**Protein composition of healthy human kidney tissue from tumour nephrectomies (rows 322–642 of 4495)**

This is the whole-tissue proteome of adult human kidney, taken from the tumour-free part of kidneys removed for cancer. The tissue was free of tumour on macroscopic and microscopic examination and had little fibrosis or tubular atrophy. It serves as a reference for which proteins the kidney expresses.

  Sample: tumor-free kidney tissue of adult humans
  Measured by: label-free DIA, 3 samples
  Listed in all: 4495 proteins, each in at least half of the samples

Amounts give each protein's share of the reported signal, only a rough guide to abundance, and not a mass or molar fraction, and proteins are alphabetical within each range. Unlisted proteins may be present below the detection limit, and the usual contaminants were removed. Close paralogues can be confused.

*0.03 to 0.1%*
Symbol,Protein name
A1BG,Alpha-1B-glycoprotein
A2M,Alpha-2-macroglobulin
ABHD14B,Putative protein-lysine deacylase ABHD14B
ACAA1,"3-ketoacyl-CoA thiolase, peroxisomal"
ACADS,"Short-chain specific acyl-CoA dehydrogenase, mitochondrial"
ACADSB,"Short/branched chain specific acyl-CoA dehydrogenase, mitochondrial"
ACLY,ATP-citrate synthase
ACOT1,Acyl-coenzyme A thioesterase 1
ACSL1,Long-chain-fatty-acid--CoA ligase 1
ACTR3,Actin-related protein 3
AGRN,Agrin
AGXT2,"Alanine--glyoxylate aminotransferase 2, mitochondrial"
AKR1C3,Aldo-keto reductase family 1 member C3
ALAD,Delta-aminolevulinic acid dehydratase
ALDH1B1,"Aldehyde dehydrogenase X, mitochondrial"
ALDH1L1,Cytosolic 10-formyltetrahydrofolate dehydrogenase
ALDH3A2,Aldehyde dehydrogenase family 3 member A2
ALDH5A1,"Succinate-semialdehyde dehydrogenase, mitochondrial"
ANP32A,Acidic leucine-rich nuclear phosphoprotein 32 family member A
ANP32B,Acidic leucine-rich nuclear phosphoprotein 32 family member B
ANXA1,Annexin A1
ANXA7,Annexin A7
AOC3,Amine oxidase [copper-containing] 3
AOX1,Aldehyde oxidase
APEH,Acylamino-acid-releasing enzyme
APEX1,DNA repair nuclease/redox regulator APEX1
APRT,Adenine phosphoribosyltransferase
ARPC3,Actin-related protein 2/3 complex subunit 3
ARPC4,Actin-related protein 2/3 complex subunit 4
ASAH1,Acid ceramidase
ASPA,Aspartoacylase
ASPN,Asporin
ATP5ME,"ATP synthase F(0) complex subunit e, mitochondrial"
ATP6V1B2,"V-type proton ATPase subunit B, brain isoform"
ATP6V1E1,V-type proton ATPase subunit E 1
ATP6V1G1,V-type proton ATPase subunit G 1
AUH,"Methylglutaconyl-CoA hydratase, mitochondrial"
B2M,Beta-2-microglobulin
BCAP31,B-cell receptor-associated protein 31
BHMT2,S-methylmethionine--homocysteine S-methyltransferase BHMT2
BPHL,Serine hydrolase BPHL
C5,Complement C5
CA1,Carbonic anhydrase 1
CAPN1,Calpain-1 catalytic subunit
CAPZA2,F-actin-capping protein subunit alpha-2
CAPZB,F-actin-capping protein subunit beta
CCT2,T-complex protein 1 subunit beta
CCT4,T-complex protein 1 subunit delta
CCT5,T-complex protein 1 subunit epsilon
CCT6A,T-complex protein 1 subunit zeta
CCT8,T-complex protein 1 subunit theta
CDC42,Cell division control protein 42 homolog
CDH16,Cadherin-16
CFB,Complement factor B
CFH,Complement factor H
CISD1,CDGSH iron-sulfur domain-containing protein 1
CLTA,Clathrin light chain A
CLU,Clusterin
CNN3,Calponin-3
CNP,"2',3'-cyclic-nucleotide 3'-phosphodiesterase"
COL14A1,Collagen alpha-1(XIV) chain
COL3A1,Collagen alpha-1(III) chain
COX6B1,Cytochrome c oxidase subunit 6B1
COX6C,Cytochrome c oxidase subunit 6C
COX7B,"Cytochrome c oxidase subunit 7B, mitochondrial"
CP,Ceruloplasmin
CPT2,"Carnitine O-palmitoyltransferase 2, mitochondrial"
CPVL,Probable serine carboxypeptidase CPVL
CRIP2,Cysteine-rich protein 2
CRYM,Ketimine reductase mu-crystallin
CSRP2,Cysteine and glycine-rich protein 2
CSTB,Cystatin-B
CTNNA1,Catenin alpha-1
CTTN,Src substrate cortactin
CUBN,Cubilin
CYB5R1,NADH-cytochrome b5 reductase 1
CYCS,Cytochrome c
DAB2,Disabled homolog 2
DAO,D-amino-acid oxidase
DDOST,Dolichyl-diphosphooligosaccharide--protein glycosyltransferase 48 kDa subunit
DHX9,ATP-dependent RNA helicase A
DPYS,Dihydropyrimidinase
DPYSL2,Dihydropyrimidinase-related protein 2
DYNC1H1,Cytoplasmic dynein 1 heavy chain 1
ECHDC1,Ethylmalonyl-CoA decarboxylase
ECI1,"Enoyl-CoA delta isomerase 1, mitochondrial"
ECI2,Enoyl-CoA delta isomerase 2
EEF1D,Elongation factor 1-delta
EEF1G,Elongation factor 1-gamma
EHD4,EH domain-containing protein 4
EIF4H,Eukaryotic translation initiation factor 4H
EIF6,Eukaryotic translation initiation factor 6
EMILIN1,EMILIN-1
ENPEP,Glutamyl aminopeptidase
EPHX2,Bifunctional epoxide hydrolase 2
ERP44,Endoplasmic reticulum resident protein 44
ESD,S-formylglutathione hydrolase
ETFDH,"Electron transfer flavoprotein-ubiquinone oxidoreductase, mitochondrial"
F9,Coagulation factor IX
FAHD1,"Oxaloacetate tautomerase FAHD1, mitochondrial"
FAM151A,Protein FAM151A
FAM162A,Protein FAM162A
FAU,Ubiquitin-like FUBI-ribosomal protein eS30 fusion protein
FUNDC2,FUN14 domain-containing protein 2
GALK1,Galactokinase
GANAB,Neutral alpha-glucosidase AB
GDA,Guanine deaminase
GGH,Gamma-glutamyl hydrolase
GLO1,Lactoylglutathione lyase
GLOD4,Glyoxalase domain-containing protein 4
GNPDA1,Glucosamine-6-phosphate deaminase 1
GSR,"Glutathione reductase, mitochondrial"
GSTK1,Glutathione S-transferase kappa 1
HAAO,"3-hydroxyanthranilate 3,4-dioxygenase"
HAGH,"Hydroxyacylglutathione hydrolase, mitochondrial"
HDGF,Hepatoma-derived growth factor
HEXA,Beta-hexosaminidase subunit alpha
HGD,"Homogentisate 1,2-dioxygenase"
HIBADH,"3-hydroxyisobutyrate dehydrogenase, mitochondrial"
HINT1,Adenosine 5'-monophosphoramidase HINT1
HMGCL,"Hydroxymethylglutaryl-CoA lyase, mitochondrial"
HMGCS2,"Hydroxymethylglutaryl-CoA synthase, mitochondrial"
HNRNPA3,Heterogeneous nuclear ribonucleoprotein A3
HNRNPC,Heterogeneous nuclear ribonucleoproteins C1/C2
HNRNPL,Heterogeneous nuclear ribonucleoprotein L
HP1BP3,Heterochromatin protein 1-binding protein 3
HPD,4-hydroxyphenylpyruvate dioxygenase
HSD11B2,11-beta-hydroxysteroid dehydrogenase type 2
HSD17B10,3-hydroxyacyl-CoA dehydrogenase type-2
HSP90AB1,Heat shock protein HSP 90-beta
IARS2,"Isoleucine--tRNA ligase, mitochondrial"
IDH1,Isocitrate dehydrogenase [NADP] cytoplasmic
IDH3G,"Isocitrate dehydrogenase [NAD] subunit gamma, mitochondrial"
IGHM,Immunoglobulin heavy constant mu
ILF2,Interleukin enhancer-binding factor 2
IMMT,MICOS complex subunit MIC60
IQGAP1,Ras GTPase-activating-like protein IQGAP1
ITIH2,Inter-alpha-trypsin inhibitor heavy chain H2
ITIH4,Inter-alpha-trypsin inhibitor heavy chain H4
IVD,"Isovaleryl-CoA dehydrogenase, mitochondrial"
LACTB2,Endoribonuclease LACTB2
LAD1,Ladinin-1
LAMB2,Laminin subunit beta-2
LAMC1,Laminin subunit gamma-1
LAMP1,Lysosome-associated membrane glycoprotein 1
LAP3,Cytosol aminopeptidase
LASP1,LIM and SH3 domain protein 1
LGALS1,Galectin-1
LMNB2,Lamin-B2
LONP1,"Lon protease homolog, mitochondrial"
LTA4H,Leukotriene A-4 hydrolase
LTF,Lactotransferrin
LYPLAL1,Lysophospholipase-like protein 1
MACROD1,ADP-ribose glycohydrolase MACROD1
MAOA,Amine oxidase [flavin-containing] A
MAPT,Microtubule-associated protein tau
MCCC2,"Methylcrotonoyl-CoA carboxylase beta chain, mitochondrial"
MGAM,Maltase-glucoamylase
MTCH2,Mitochondrial carrier homolog 2
MTHFD1,"C-1-tetrahydrofolate synthase, cytoplasmic"
MYH10,Myosin-10
MYH11,Myosin-11
MYO1C,Unconventional myosin-Ic
NAPRT,Nicotinate phosphoribosyltransferase
NDUFA10,"NADH dehydrogenase [ubiquinone] 1 alpha subcomplex subunit 10, mitochondrial"
NDUFA13,NADH dehydrogenase [ubiquinone] 1 alpha subcomplex subunit 13
NDUFA2,NADH dehydrogenase [ubiquinone] 1 alpha subcomplex subunit 2
NDUFB11,"NADH dehydrogenase [ubiquinone] 1 beta subcomplex subunit 11, mitochondrial"
NDUFS2,"NADH dehydrogenase [ubiquinone] iron-sulfur protein 2, mitochondrial"
NDUFV1,"NADH dehydrogenase [ubiquinone] flavoprotein 1, mitochondrial"
NID1,Nidogen-1
NID2,Nidogen-2
NIPSNAP2,Protein NipSnap homolog 2
NONO,Non-POU domain-containing octamer-binding protein
OLA1,Obg-like ATPase 1
PCBP2,Poly(rC)-binding protein 2
PCYOX1,Prenylcysteine oxidase 1
PDCD6IP,Programmed cell death 6-interacting protein
PDHA1,"Pyruvate dehydrogenase E1 component subunit alpha, somatic form, mitochondrial"
PDHB,"Pyruvate dehydrogenase E1 component subunit beta, mitochondrial"
PDIA4,Protein disulfide-isomerase A4
PDLIM2,PDZ and LIM domain protein 2
PDLIM5,PDZ and LIM domain protein 5
PDZK1,Na(+)/H(+) exchange regulatory cofactor NHE-RF3
PDZK1IP1,PDZK1-interacting protein 1
PGAM1,Phosphoglycerate mutase 1
PGLS,6-phosphogluconolactonase
PGM1,Phosphoglucomutase-1
PGM2,Phosphopentomutase
PGRMC1,Membrane-associated progesterone receptor component 1
PHB2,Prohibitin-2
PHGDH,D-3-phosphoglycerate dehydrogenase
PLEC,Plectin
PLG,Plasminogen
PLS3,Plastin-3
PNP,Purine nucleoside phosphorylase
PPA2,"Inorganic pyrophosphatase 2, mitochondrial"
PPIF,"Peptidyl-prolyl cis-trans isomerase F, mitochondrial"
PPP2R1A,Serine/threonine-protein phosphatase 2A 65 kDa regulatory subunit A alpha isoform
PSMA1,Proteasome subunit alpha type-1
PSMA4,Proteasome subunit alpha type-4
PSMA7,Proteasome subunit alpha type-7
PSMB4,Proteasome subunit beta type-4
PSMB6,Proteasome subunit beta type-6
PSME2,Proteasome activator complex subunit 2
PTBP1,Polypyrimidine tract-binding protein 1
PTGES3,Prostaglandin E synthase 3
QDPR,Dihydropteridine reductase
RAB1B,Ras-related protein Rab-1B
RAB5C,Ras-related protein Rab-5C
RAB7A,Ras-related protein Rab-7a
RALB,Ras-related protein Ral-B
RDX,Radixin
REEP5,Receptor expression-enhancing protein 5
RNASE2,Non-secretory ribonuclease
RNH1,Ribonuclease inhibitor
RPL17,Large ribosomal subunit protein uL22
RPL21,Large ribosomal subunit protein eL21
RPL23,Large ribosomal subunit protein uL14
RPL23A,Large ribosomal subunit protein uL23
RPL24,Large ribosomal subunit protein eL24
RPL28,Large ribosomal subunit protein eL28
RPL3,Large ribosomal subunit protein uL3
RPL30,Large ribosomal subunit protein eL30
RPL38,Large ribosomal subunit protein eL38
RPL4,Large ribosomal subunit protein uL4
RPL5,Large ribosomal subunit protein uL18
RPL6,Large ribosomal subunit protein eL6
RPL7,Large ribosomal subunit protein uL30
RPL8,Large ribosomal subunit protein uL2
RPN2,Dolichyl-diphosphooligosaccharide--protein glycosyltransferase subunit 2
RPS14,Small ribosomal subunit protein uS11
RPS15A,Small ribosomal subunit protein uS8
RPS16,Small ribosomal subunit protein uS9
RPS19,Small ribosomal subunit protein eS19
RPS3,Small ribosomal subunit protein uS3
RPS8,Small ribosomal subunit protein eS8
RPSA,Small ribosomal subunit protein uS2
RTN4,Reticulon-4
SDHB,"Succinate dehydrogenase [ubiquinone] iron-sulfur subunit, mitochondrial"
SEC22B,Vesicle-trafficking protein SEC22b
SEPTIN7,Septin-7
SERPINB6,Serpin B6
SFPQ,"Splicing factor, proline- and glutamine-rich"
SFXN1,Sideroflexin-1
SFXN2,Sideroflexin-2
SH3BGRL3,SH3 domain-binding glutamic acid-rich-like protein 3
SLC22A2,Solute carrier family 22 member 2
SLC25A1,"Tricarboxylate transport protein, mitochondrial"
SLC25A10,Mitochondrial dicarboxylate carrier
SLC25A11,Mitochondrial 2-oxoglutarate/malate carrier protein
SLC25A13,"Electrogenic aspartate/glutamate antiporter SLC25A13, mitochondrial"
SLC25A24,Mitochondrial adenyl nucleotide antiporter SLC25A24
SLC25A4,ADP/ATP translocase 1
SLC3A2,Amino acid transporter heavy chain SLC3A2
SND1,Staphylococcal nuclease domain-containing protein 1
SORD,Sorbitol dehydrogenase
SPTB,"Spectrin beta chain, erythrocytic"
SRP9,Signal recognition particle 9 kDa protein
SRSF1,Serine/arginine-rich splicing factor 1
SRSF3,Serine/arginine-rich splicing factor 3
SRSF7,Serine/arginine-rich splicing factor 7
SSBP1,"Single-stranded DNA-binding protein, mitochondrial"
STIP1,Stress-induced-phosphoprotein 1
STOML2,"Stomatin-like protein 2, mitochondrial"
SUB1,Activated RNA polymerase II transcriptional coactivator p15
SUCLA2,"Succinate--CoA ligase [ADP-forming] subunit beta, mitochondrial"
SUSD2,Sushi domain-containing protein 2
TAGLN2,Transgelin-2
TCP1,T-complex protein 1 subunit alpha
THBS1,Thrombospondin-1
THY1,Thy-1 membrane glycoprotein
TMED10,Transmembrane emp24 domain-containing protein 10
TNC,Tenascin
TNS1,Tensin-1
TPM1,Tropomyosin alpha-1 chain
TTR,Transthyretin
UBA1,Ubiquitin-like modifier-activating enzyme 1
UCHL1,Ubiquitin carboxyl-terminal hydrolase isozyme L1
UGT2A3,UDP-glucuronosyltransferase 2A3
UQCR10,Cytochrome b-c1 complex subunit 9
UQCRFS1,"Cytochrome b-c1 complex subunit Rieske, mitochondrial"
VIL1,Villin-1
VPS29,Vacuolar protein sorting-associated protein 29
VPS35,Vacuolar protein sorting-associated protein 35
WARS1,"Tryptophan--tRNA ligase, cytoplasmic"
XRCC5,X-ray repair cross-complementing protein 5
XRCC6,X-ray repair cross-complementing protein 6
YWHAH,14-3-3 protein eta

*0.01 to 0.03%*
Gene,Name
ANXA11,Annexin A11
ASL,Argininosuccinate lyase
ATP2A2,Sarcoplasmic/endoplasmic reticulum calcium ATPase 2
ATP6V1D,V-type proton ATPase subunit D
C8A,Complement component C8 alpha chain
CCT3,T-complex protein 1 subunit gamma
CES2,Cocaine esterase
CNN1,Calponin-1
DPT,Dermatopontin
ECHDC3,"Enoyl-CoA hydratase domain-containing protein 3, mitochondrial"
GCDH,"Glutaryl-CoA dehydrogenase, mitochondrial"
HDHD3,Haloacid dehalogenase-like hydrolase domain-containing protein 3
ITIH1,Inter-alpha-trypsin inhibitor heavy chain H1
KRT7,"Keratin, type II cytoskeletal 7"
LMNB1,Lamin-B1
NDUFS3,"NADH dehydrogenase [ubiquinone] iron-sulfur protein 3, mitochondrial"
OGN,Mimecan
PA2G4,Proliferation-associated protein 2G4
PARVA,Alpha-parvin
PKLR,Pyruvate kinase PKLR
PSMA3,Proteasome subunit alpha type-3
PSMB1,Proteasome subunit beta type-1
RACK1,Small ribosomal subunit protein RACK1
RENBP,N-acylglucosamine 2-epimerase
RPS28,Small ribosomal subunit protein eS28
RRBP1,Ribosome-binding protein 1
S100A8,Protein S100-A8
SLC25A20,Mitochondrial carnitine/acylcarnitine carrier protein
SPRYD4,SPRY domain-containing protein 4
TGM2,Protein-glutamine gamma-glutamyltransferase 2
TPP1,Tripeptidyl-peptidase 1
UGDH,UDP-glucose 6-dehydrogenase